# PI 16:0_14:1

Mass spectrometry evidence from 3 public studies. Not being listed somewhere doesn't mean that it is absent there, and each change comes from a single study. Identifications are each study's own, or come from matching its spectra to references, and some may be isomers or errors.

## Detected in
- HEK293 cells (Homo sapiens) [1 study]
- A549 cells (Homo sapiens) [1 study]
- A549 cells (Homo sapiens with Rickettsia parkeri) [1 study]

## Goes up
- lauric acid-rich diet vs normal chow, both with vehicle, in plasma of female mice with experimental autoimmune encephalomyelitis: 36x (n=9)